Title: Pc (Pyruvate carboxylase) in Cricetulus griseus

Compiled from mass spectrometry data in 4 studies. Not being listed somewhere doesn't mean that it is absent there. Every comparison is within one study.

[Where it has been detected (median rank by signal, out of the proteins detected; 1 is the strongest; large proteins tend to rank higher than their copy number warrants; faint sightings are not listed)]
CHO-K1GS cells	#620 of 4700 (1 study)
CHO-K1 cells	#630 of 4400 (3 studies, 630 to 2000)

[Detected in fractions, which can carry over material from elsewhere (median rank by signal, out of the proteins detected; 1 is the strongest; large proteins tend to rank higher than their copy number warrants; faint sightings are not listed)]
CHO cells, subcellular fractions pooled	#710 of 4600 (1 study)